**Rattus norvegicus Snap47, Synaptosomal-associated protein 47**

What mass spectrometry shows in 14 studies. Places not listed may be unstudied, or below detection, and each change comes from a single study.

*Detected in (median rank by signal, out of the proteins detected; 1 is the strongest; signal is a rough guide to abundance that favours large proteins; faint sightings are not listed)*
* spinal cord [no. 2600 of 6600 (3 studies, 2300 to 4500)]
* hippocampus [no. 2900 of 8000 (3 studies, 2400 to 3500)]
* brain [no. 2600 of 5700 (2 studies, 1700 to 3400)]
* INS-1E cells [no. 3600 of 10000 (1 study)]
* medial amygdala [no. 3000 of 4500 (1 study)]
* frontal cortex [no. 3800 of 5800 (2 studies, 3000 to 4500)]

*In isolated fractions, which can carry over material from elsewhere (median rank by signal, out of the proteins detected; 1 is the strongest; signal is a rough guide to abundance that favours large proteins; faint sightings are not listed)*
* brain, synaptic vesicles [no. 250 of 2300 (2 studies, 220 to 280)]
* INS-1E cells, membranes [no. 2100 of 9300 (1 study)]

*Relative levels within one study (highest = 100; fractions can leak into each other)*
* fractions of INS-1E cells: membranes 100, whole 50, nucleus 43, cytoplasm 20

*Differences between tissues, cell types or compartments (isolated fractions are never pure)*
* Rattus norvegicus brain; synaptic vesicle fraction vs synaptosome fraction: 12x higher (n=3)
* Rattus norvegicus INS-1E cells; cytoplasm vs total lysate: 3.2x lower (n=3)
* Rattus norvegicus INS-1E cells; membrane fraction vs total lysate: 1.7x higher (n=3)